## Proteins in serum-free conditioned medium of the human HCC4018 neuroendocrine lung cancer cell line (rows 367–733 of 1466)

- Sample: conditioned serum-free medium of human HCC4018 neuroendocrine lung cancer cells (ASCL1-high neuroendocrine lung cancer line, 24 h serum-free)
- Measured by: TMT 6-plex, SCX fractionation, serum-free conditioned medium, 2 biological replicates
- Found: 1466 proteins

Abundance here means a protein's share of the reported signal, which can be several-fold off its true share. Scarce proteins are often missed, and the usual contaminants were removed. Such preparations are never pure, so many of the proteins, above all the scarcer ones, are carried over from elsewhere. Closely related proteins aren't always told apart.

| rank | gene | amount (%) | known location |
| --- | --- | --- | --- |
| 367 | CLIC1 | 0.076 | nucleus and cytoplasm |
| 368 | CS | 0.075 | mitochondrion |
| 369 | RNPEP | 0.075 | secreted |
| 370 | CACYBP | 0.074 | nucleus and cytoplasm |
| 371 | PPP2R1A | 0.073 | cytoplasm and nucleus |
| 372 | HYOU1 | 0.073 | endoplasmic reticulum |
| 373 | GNB2 | 0.073 | cytoplasm and perinuclear region |
| 374 | PAFAH1B1 | 0.072 | cytoplasm and cytoskeleton |
| 375 | TXNDC5 | 0.072 | endoplasmic reticulum |
| 376 | SFRS7 | 0.072 |  |
| 377 | GPC3 | 0.072 | cell membrane |
| 378 | PSMA1 | 0.071 | cytoplasm and nucleus |
| 379 | SUB1 | 0.071 | nucleus |
| 380 | CAPZA2 | 0.07 |  |
| 381 | SMARCC2 | 0.07 | nucleus |
| 382 | ATP6V1B2 | 0.07 | apical cell membrane and melanosome |
| 383 | IPI:IPI00033025.8 | 0.07 |  |
| 384 | SNRNP70 | 0.07 | nucleus and nucleoplasm |
| 385 | LCP1 | 0.07 | cytoplasm and cytoskeleton |
| 386 | LTA4H | 0.07 | cytoplasm |
| 387 | ATP6V1A | 0.07 | cytoplasm and cytosol |
| 388 | PTGFRN | 0.069 | endoplasmic reticulum and Golgi |
| 389 | CBX5 | 0.069 | nucleus and chromosome |
| 390 | EIF4B | 0.069 |  |
| 391 | TXNRD1 | 0.069 | cytoplasm and nucleus |
| 392 | ME1 | 0.069 | cytoplasm |
| 393 | UCHL1 | 0.069 | cytoplasm and endoplasmic reticulum |
| 394 | CTSF | 0.068 | lysosome |
| 395 | OXCT1 | 0.068 | mitochondrion |
| 396 | PEPD | 0.068 |  |
| 397 | YWHAG | 0.067 | cytoplasm and cytosol |
| 398 | PSMA4 | 0.067 | cytoplasm and nucleus |
| 399 | SF3A1 | 0.067 | nucleus |
| 400 | NDRG1 | 0.067 | cytoplasm and cytosol |
| 401 | RPL4 | 0.067 | cytoplasm |
| 402 | TUBB2A | 0.067 | cytoplasm and cytoskeleton |
| 403 | HMGN2 | 0.067 | nucleus and cytoplasm |
| 404 | ALDH1A3 | 0.067 | cytoplasm |
| 405 | RAN | 0.067 | nucleus and cytoplasm |
| 406 | YWHAQ | 0.066 | cytoplasm |
| 407 | PRPF19 | 0.066 | nucleus and nucleoplasm |
| 408 | RPL23A | 0.066 | cytoplasm and nucleus |
| 409 | DEK | 0.066 | nucleus |
| 410 | CLU | 0.066 | secreted and cytoplasm |
| 411 | PACSIN2 | 0.065 | cytoplasm and cytoskeleton |
| 412 | GDF15 | 0.065 | secreted |
| 413 | RPS25 | 0.065 | cytoplasm |
| 414 | PSME2 | 0.065 |  |
| 415 | DLD | 0.065 | mitochondrion and nucleus |
| 416 | HS6ST1 | 0.064 | membrane |
| 417 | PPM1G | 0.064 | cytoplasm and membrane |
| 418 | SEMA4B | 0.064 | membrane |
| 419 | RPS16 | 0.064 | cytoplasm and nucleus |
| 420 | VBP1 | 0.064 | cytoplasm and nucleus |
| 421 | WARS | 0.064 |  |
| 422 | TBL1XR1 | 0.064 | nucleus |
| 423 | CHL1 | 0.063 | cell membrane and secreted |
| 424 | CAPZA1 | 0.063 | cytoplasm and cytoskeleton |
| 425 | CTSB | 0.063 | lysosome and melanosome |
| 426 | IFI30 | 0.063 | secreted and lysosome |
| 427 | NPEPPS | 0.063 | cytoplasm and cytosol |
| 428 | GLA | 0.063 | lysosome |
| 429 | COCH | 0.063 | secreted and extracellular space |
| 430 | YARS | 0.063 |  |
| 431 | ACTL6A | 0.063 | nucleus |
| 432 | RPS3 | 0.062 | cytoplasm and nucleus |
| 433 | PLBD2 | 0.062 | lysosome |
| 434 | APEX1 | 0.062 | nucleus and nucleolus |
| 435 | SF3A3 | 0.062 | nucleus |
| 436 | PSMA5 | 0.062 | cytoplasm and nucleus |
| 437 | ASRGL1 | 0.062 | cytoplasm |
| 438 | GAS6 | 0.061 | secreted |
| 439 | LMNB1 | 0.061 | nucleus |
| 440 | MDK | 0.061 | secreted |
| 441 | DDR1 | 0.06 | cell membrane and secreted |
| 442 | CPM | 0.06 | cell membrane |
| 443 | CYCS | 0.06 | mitochondrion |
| 444 | SERPINH1 | 0.06 | endoplasmic reticulum |
| 445 | PDLIM1 | 0.06 | cytoplasm and cytoskeleton |
| 446 | NASP | 0.06 | cytoplasm and nucleus |
| 447 | ANP32A | 0.06 | nucleus and cytoplasm |
| 448 | LAP3 | 0.06 | cytoplasm |
| 449 | TUBB | 0.059 | cytoplasm and cytoskeleton |
| 450 | GNAS | 0.059 |  |
| 451 | CPVL | 0.059 |  |
| 452 | DYNLL2 | 0.059 | cytoplasm and cytoskeleton |
| 453 | ACTR1A | 0.059 | cytoplasm and cytoskeleton |
| 454 | COL3A1 | 0.059 | secreted and extracellular space |
| 455 | SDCBP | 0.059 | cell junction and focal adhesion |
| 456 | HNRNPM | 0.059 | nucleus and nucleolus |
| 457 | PSMC2 | 0.058 | cytoplasm |
| 458 | FTH1 | 0.058 | cytoplasm and lysosome |
| 459 | SNRPD2 | 0.058 | cytoplasm and cytosol |
| 460 | GRWD1 | 0.058 | nucleus and nucleolus |
| 461 | C19orf10 | 0.058 |  |
| 462 | RPL17 | 0.058 | cytoplasm |
| 463 | SERBP1 | 0.058 | cytoplasm and nucleus |
| 464 | PCMT1 | 0.057 | cytoplasm and cytosol |
| 465 | ASS1 | 0.057 | cytoplasm and cytosol |
| 466 | LUC7L2 | 0.057 | nucleus and nucleoplasm |
| 467 | GMFB | 0.057 |  |
| 468 | SF3B3 | 0.057 | nucleus |
| 469 | DDX1 | 0.057 | nucleus and cytoplasm |
| 470 | B2M | 0.056 | secreted and cell surface |
| 471 | DNAJA2 | 0.056 | membrane |
| 472 | MCM6 | 0.056 | nucleus and chromosome |
| 473 | NCAM1 | 0.056 | cell membrane and secreted |
| 474 | PRDX3 | 0.056 | mitochondrion and cytoplasm |
| 475 | RPS7 | 0.056 | cytoplasm and cytoskeleton |
| 476 | NSFL1C | 0.056 | nucleus and Golgi |
| 477 | GLB1 | 0.056 | lysosome and cytoplasm |
| 478 | KCTD12 | 0.055 | presynaptic cell membrane and postsynaptic cell membrane |
| 479 | RPL8 | 0.055 | cytoplasm |
| 480 | EIF5A | 0.055 | cytoplasm and nucleus |
| 481 | SF3A2 | 0.055 | nucleus |
| 482 | DIRAS3 | 0.055 | cell membrane |
| 483 | HARS | 0.055 |  |
| 484 | RBP1 | 0.055 | cytoplasm and lipid droplet |
| 485 | CORO1A | 0.055 | cytoplasm and cytoskeleton |
| 486 | ENO3 | 0.055 | cytoplasm |
| 487 | FAM3B | 0.055 | secreted |
| 488 | PCDHB3 | 0.055 | cell membrane |
| 489 | TROVE2 | 0.055 |  |
| 490 | RALY | 0.055 | nucleus |
| 491 | FDPS | 0.054 | cytoplasm |
| 492 | PRKAR2A | 0.054 | cytoplasm and cell membrane |
| 493 | RELN | 0.054 | secreted and extracellular space |
| 494 | LRRC47 | 0.054 |  |
| 495 | KLK14 | 0.054 | secreted and extracellular space |
| 496 | USP5 | 0.054 | cytoplasm and stress granule |
| 497 | LSR | 0.054 | cell membrane and cell junction |
| 498 | NAP1L4 | 0.054 | nucleus and cytoplasm |
| 499 | KARS | 0.054 |  |
| 500 | IGSF8 | 0.054 | cell membrane |
| 501 | RPS10 | 0.054 | cytoplasm and nucleus |
| 502 | ASNS | 0.054 |  |
| 503 | ATIC | 0.053 | cytoplasm and cytosol |
| 504 | EEF1D | 0.053 | nucleus |
| 505 | IPI:IPI00784614.1 | 0.053 |  |
| 506 | PSMB6 | 0.053 | cytoplasm and nucleus |
| 507 | ADAM10 | 0.053 | cell membrane and Golgi |
| 508 | APLP1 | 0.053 | cell membrane and cytoplasm |
| 509 | SBDS | 0.052 | cytoplasm and nucleus |
| 510 | CACNA2D1 | 0.052 | membrane and cell membrane |
| 511 | PCDH1 | 0.052 | cell junction and cell membrane |
| 512 | RPSA | 0.052 | cell membrane and cytoplasm |
| 513 | BLMH | 0.052 | cytoplasm and cytoplasmic granule |
| 514 | EIF5B | 0.052 | cytoplasm |
| 515 | STMN1 | 0.052 | cytoplasm and cytoskeleton |
| 516 | CTTN | 0.052 | cytoplasm and cytoskeleton |
| 517 | CD46 | 0.052 | cytoplasmic vesicle and secretory vesicle |
| 518 | CDC37 | 0.052 | cytoplasm |
| 519 | TCOF1 | 0.051 | nucleus and nucleolus |
| 520 | EIF1AX | 0.051 | cytoplasm |
| 521 | GABARAPL2 | 0.051 | cytoplasmic vesicle and autophagosome |
| 522 | DCTN2 | 0.051 | cytoplasm and cytoskeleton |
| 523 | ACTR2 | 0.051 | cytoplasm and cytoskeleton |
| 524 | GSPT1 | 0.051 |  |
| 525 | HNRNPF | 0.051 | nucleus and nucleoplasm |
| 526 | DSTN | 0.051 |  |
| 527 | NUTF2 | 0.05 | cytoplasm and cytosol |
| 528 | B3GNT1 | 0.05 |  |
| 529 | RNH1 | 0.05 | cytoplasm and nucleus |
| 530 | ARPC1A | 0.05 | cytoplasm and cytoskeleton |
| 531 | YBX1 | 0.05 | cytoplasm and nucleus |
| 532 | FKBP3 | 0.05 | nucleus |
| 533 | PTMS | 0.05 |  |
| 534 | SERPINB1 | 0.05 | secreted and cytoplasm |
| 535 | UBE2N | 0.05 | nucleus and cytoplasm |
| 536 | RPS6 | 0.049 | cytoplasm and nucleus |
| 537 | RAB1A | 0.049 | Golgi and endoplasmic reticulum |
| 538 | GLRX3 | 0.049 | cytoplasm and cytosol |
| 539 | CTHRC1 | 0.049 | secreted and extracellular space |
| 540 | BLVRA | 0.049 | cytoplasm and cytosol |
| 541 | SHMT2 | 0.049 | mitochondrion and cytoplasm |
| 542 | RPL37P23 | 0.049 |  |
| 543 | NOLC1 | 0.049 | nucleus and nucleolus |
| 544 | ACOT7 | 0.048 | cytoplasm and cytosol |
| 545 | GSTO1 | 0.048 | cytoplasm and cytosol |
| 546 | C1orf58 | 0.048 |  |
| 547 | SNX12 | 0.048 | membrane |
| 548 | COL4A2 | 0.048 | secreted and extracellular space |
| 549 | CTSL2 | 0.048 |  |
| 550 | SORD | 0.048 | mitochondrion and cell projection |
| 551 | C9orf64 | 0.048 |  |
| 552 | LAMP1 | 0.047 | lysosome and endosome membrane |
| 553 | UGP2 | 0.047 | cytoplasm |
| 554 | TPM1 | 0.047 | cytoplasm and cytoskeleton |
| 555 | TBCB | 0.047 | cytoplasm and cytoskeleton |
| 556 | CHORDC1 | 0.047 |  |
| 557 | CLIC4 | 0.047 | cytoplasm and cytoskeleton |
| 558 | PPP2R4 | 0.047 |  |
| 559 | RPL30 | 0.047 | cytoplasm |
| 560 | CUTA | 0.047 |  |
| 561 | SFRS3 | 0.047 |  |
| 562 | HIST2H3D | 0.047 |  |
| 563 | GALNT7 | 0.047 | Golgi |
| 564 | PRSS22 | 0.047 | secreted |
| 565 | API5 | 0.047 | nucleus and cytoplasm |
| 566 | SMC3 | 0.046 | nucleus and chromosome |
| 567 | IDH2 | 0.046 | mitochondrion |
| 568 | SMS | 0.046 |  |
| 569 | KIAA1598 | 0.046 |  |
| 570 | EIF3G | 0.046 | cytoplasm and nucleus |
| 571 | EIF3I | 0.046 | cytoplasm |
| 572 | TMEM132A | 0.046 | Golgi and endoplasmic reticulum |
| 573 | PDCD6 | 0.046 | endoplasmic reticulum and cytoplasmic vesicle |
| 574 | TBCA | 0.046 | cytoplasm and cytoskeleton |
| 575 | PDIA6 | 0.046 | endoplasmic reticulum and cell membrane |
| 576 | RPL13 | 0.046 | cytoplasm |
| 577 | DDT | 0.046 | cytoplasm |
| 578 | GPHN | 0.046 | postsynaptic cell membrane and cell membrane |
| 579 | SLC9A3R1 | 0.046 |  |
| 580 | ANXA5 | 0.045 |  |
| 581 | SDC4 | 0.045 | membrane and secreted |
| 582 | GRB2 | 0.045 | nucleus and cytoplasm |
| 583 | CBX1 | 0.045 | nucleus |
| 584 | NANS | 0.045 |  |
| 585 | SRM | 0.045 |  |
| 586 | CRTAC1 | 0.045 | secreted and extracellular space |
| 587 | MET | 0.045 | membrane and secreted |
| 588 | TXN | 0.044 | nucleus and cytoplasm |
| 589 | PLXNB2 | 0.044 | cell membrane |
| 590 | PGLS | 0.044 | cytoplasm |
| 591 | LTBP1 | 0.044 | secreted and extracellular space |
| 592 | RPL26L1 | 0.044 |  |
| 593 | PTPRK | 0.044 | cell junction and adherens junction |
| 594 | YWHAB | 0.044 | cytoplasm and melanosome |
| 595 | DDX5 | 0.044 | nucleus and nucleolus |
| 596 | NAPA | 0.044 | cell membrane |
| 597 | SPOCK1 | 0.043 | secreted and extracellular space |
| 598 | CFI | 0.043 | secreted and extracellular space |
| 599 | CD2AP | 0.043 | cytoplasm and cytoskeleton |
| 600 | BPNT1 | 0.043 |  |
| 601 | RPL12 | 0.042 | cytoplasm |
| 602 | APCS | 0.042 | secreted |
| 603 | IPI:IPI00014177.3 | 0.042 |  |
| 604 | RPL7A | 0.042 | cytoplasm |
| 605 | NP | 0.042 |  |
| 606 | S100A11 | 0.042 | cytoplasm and nucleus |
| 607 | CAND1 | 0.042 | cytoplasm and nucleus |
| 608 | APLP2 | 0.042 | cell membrane and nucleus |
| 609 | EFHD2 | 0.042 | membrane raft |
| 610 | NUDT5 | 0.042 | nucleus |
| 611 | PLTP | 0.042 | secreted and nucleus |
| 612 | PVRL2 | 0.041 |  |
| 613 | MYL12B | 0.041 |  |
| 614 | ENOPH1 | 0.041 | cytoplasm and nucleus |
| 615 | SNRPE | 0.041 | cytoplasm and cytosol |
| 616 | APEH | 0.041 | cytoplasm |
| 617 | THRAP3 | 0.041 | nucleus and nucleoplasm |
| 618 | AIFM1 | 0.041 | mitochondrion and cytoplasm |
| 619 | RAB7A | 0.041 | cytoplasmic vesicle and phagosome membrane |
| 620 | IPI:IPI00019376.7 | 0.041 |  |
| 621 | PTMA | 0.041 | nucleus |
| 622 | AIMP1 | 0.041 | nucleus and cytoplasm |
| 623 | HAGH | 0.041 | mitochondrion and cytoplasm |
| 624 | PHPT1 | 0.041 | cytoplasm |
| 625 | PPP1CB | 0.041 | cytoplasm and nucleus |
| 626 | HIST1H1E | 0.041 |  |
| 627 | USP14 | 0.041 | cytoplasm and cell membrane |
| 628 | PGM1 | 0.041 | cytoplasm |
| 629 | HEPACAM2 | 0.041 | Golgi and cytoplasm |
| 630 | BCCIP | 0.041 | nucleus and cytoplasm |
| 631 | CADM4 | 0.041 | membrane |
| 632 | SNRPD3 | 0.041 | cytoplasm and cytosol |
| 633 | TNC | 0.04 | secreted and extracellular space |
| 634 | DDAH1 | 0.04 |  |
| 635 | SLC3A2 | 0.04 | apical cell membrane and cell membrane |
| 636 | CAPN2 | 0.04 | cytoplasm and cell membrane |
| 637 | RPL14 | 0.04 | cytoplasm |
| 638 | RPS28 | 0.04 | cytoplasm and cytosol |
| 639 | DTYMK | 0.04 |  |
| 640 | RPL10A | 0.04 | cytoplasm |
| 641 | RPL27 | 0.04 | cytoplasm and cytosol |
| 642 | RPL21 | 0.04 | cytoplasm and cytosol |
| 643 | PPP2CA | 0.04 | cytoplasm and nucleus |
| 644 | COL2A1 | 0.04 | secreted and extracellular space |
| 645 | GSR | 0.04 | mitochondrion and cytoplasm |
| 646 | PCBP1 | 0.04 | nucleus and cytoplasm |
| 647 | BOLA2 | 0.04 | cytoplasm and nucleus |
| 648 | PGAM2 | 0.039 |  |
| 649 | PSMB7 | 0.039 | cytoplasm and nucleus |
| 650 | TUBB3 | 0.039 | cytoplasm and cytoskeleton |
| 651 | FGFR4 | 0.039 | cell membrane and endosome |
| 652 | ACYP1 | 0.039 |  |
| 653 | MTAP | 0.039 | cytoplasm and nucleus |
| 654 | CREG1 | 0.039 | secreted |
| 655 | DNAJB11 | 0.039 | endoplasmic reticulum |
| 656 | ANGPT2 | 0.039 | secreted |
| 657 | RPL6 | 0.039 | cytoplasm and cytosol |
| 658 | RPS12 | 0.039 | cytoplasm and nucleus |
| 659 | MACF1 | 0.039 |  |
| 660 | CADM1 | 0.039 | cell membrane and synapse |
| 661 | UBE2V1 | 0.039 | nucleus |
| 662 | KRT18 | 0.039 | nucleus and cytoplasm |
| 663 | HPRT1 | 0.039 | cytoplasm |
| 664 | PSMC6 | 0.038 | cytoplasm and nucleus |
| 665 | RAD23A | 0.038 | nucleus |
| 666 | CTPS | 0.038 |  |
| 667 | CRK | 0.038 | cytoplasm and cell membrane |
| 668 | MMP2 | 0.038 | secreted and extracellular space |
| 669 | KIT | 0.038 | cell membrane and cytoplasm |
| 670 | PSMC3 | 0.038 | cytoplasm and nucleus |
| 671 | CAST | 0.038 |  |
| 672 | CMPK1 | 0.038 | nucleus and cytoplasm |
| 673 | RPS23 | 0.038 | cytoplasm and cytosol |
| 674 | SPINT2 | 0.038 | cell membrane and cytoplasm |
| 675 | PAICS | 0.038 |  |
| 676 | TXNL1 | 0.038 | cytoplasm and nucleus |
| 677 | SUGT1 | 0.038 | cytoplasm and nucleus |
| 678 | IPI:IPI00019591.2 | 0.038 |  |
| 679 | TCEA1 | 0.038 | nucleus |
| 680 | GM2A | 0.038 | lysosome |
| 681 | GART | 0.038 |  |
| 682 | RPL35A | 0.038 | cytoplasm |
| 683 | HRSP12 | 0.037 |  |
| 684 | HLA-A | 0.037 | cell membrane and endoplasmic reticulum |
| 685 | EIF4G1 | 0.037 | cytoplasm and nucleus |
| 686 | LDLR | 0.037 | cell membrane and membrane |
| 687 | CPSF6 | 0.037 | nucleus and nucleoplasm |
| 688 | CIAPIN1 | 0.037 | cytoplasm and nucleus |
| 689 | RBM12/CPNE1 | 0.037 | nucleus |
| 690 | ARCN1 | 0.037 | cytoplasm and Golgi |
| 691 | RPL7 | 0.037 | cytoplasm |
| 692 | TSNAX | 0.037 | cytoplasm and perinuclear region |
| 693 | RPS11 | 0.037 | cytoplasm and nucleus |
| 694 | EFTUD2 | 0.037 | nucleus |
| 695 | UBE2M | 0.037 |  |
| 696 | PSMA2 | 0.037 | cytoplasm and nucleus |
| 697 | SMARCA4 | 0.036 | nucleus |
| 698 | CAB39 | 0.036 | cytoplasm |
| 699 | IRGQ | 0.036 | lysosome and cytoplasmic vesicle |
| 700 | HMGA1 | 0.036 | nucleus and chromosome |
| 701 | PODXL2 | 0.036 | membrane |
| 702 | CRKL | 0.036 |  |
| 703 | CBX3 | 0.036 | nucleus |
| 704 | SOD1 | 0.036 | cytoplasm and nucleus |
| 705 | ARL3 | 0.036 | Golgi and cytoplasm |
| 706 | CHMP1A | 0.035 | cytoplasm and endosome membrane |
| 707 | IMPDH2 | 0.035 | cytoplasm and nucleus |
| 708 | RPL28 | 0.035 | cytoplasm |
| 709 | SFRS4 | 0.035 |  |
| 710 | EIF3H | 0.035 | cytoplasm |
| 711 | OLA1 | 0.035 | cytoplasm and nucleus |
| 712 | BCHE | 0.035 | secreted |
| 713 | NARS | 0.035 |  |
| 714 | RAD23B | 0.034 | nucleus and cytoplasm |
| 715 | NSBP1 | 0.034 |  |
| 716 | ESD | 0.034 | cytoplasm and cytoplasmic vesicle |
| 717 | DBN1 | 0.034 | cytoplasm and cell projection |
| 718 | PPIH | 0.034 | nucleus and cytoplasm |
| 719 | HNRNPA3 | 0.034 | nucleus |
| 720 | PTK7 | 0.034 | membrane and cell junction |
| 721 | CAPNS1 | 0.034 | cytoplasm and cell membrane |
| 722 | H2AFV | 0.034 |  |
| 723 | ARPC4/TTLL3 | 0.033 | cytoplasm and cytoskeleton |
| 724 | EIF2A | 0.033 |  |
| 725 | RPS21 | 0.033 | cytoplasm and cytosol |
| 726 | HDAC2 | 0.033 | nucleus and cytoplasm |
| 727 | PRKAR1A | 0.033 | cell membrane |
| 728 | B4GALT1 | 0.033 | Golgi and cell membrane |
| 729 | ARPC3 | 0.033 | cytoplasm and cytoskeleton |
| 730 | C12orf10 | 0.032 |  |
| 731 | DDAH2 | 0.032 | cytoplasm and mitochondrion |
| 732 | NPLOC4 | 0.032 | cytoplasm and cytosol |
| 733 | EEF1B2 | 0.032 |  |